**Dimethylaniline monooxygenase [N-oxide-forming] 2 (Fmo2) in Rattus norvegicus**

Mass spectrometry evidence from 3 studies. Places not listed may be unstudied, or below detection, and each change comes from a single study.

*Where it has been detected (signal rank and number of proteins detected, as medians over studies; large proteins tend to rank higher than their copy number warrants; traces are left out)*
  kidney	#1500 of 2700 (1 study)

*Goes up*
  6 h after oleic acid vs before treatment, in lung tissue of rats: 2.2x (n=3)

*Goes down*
  spontaneously hypertensive vs normotensive Wistar Kyoto rats at 30 weeks, in cerebral arteries of spontaneously hypertensive rats vs cerebral arteries of Wistar Kyoto rats: quantified only in WKY 30 weeks (n=4)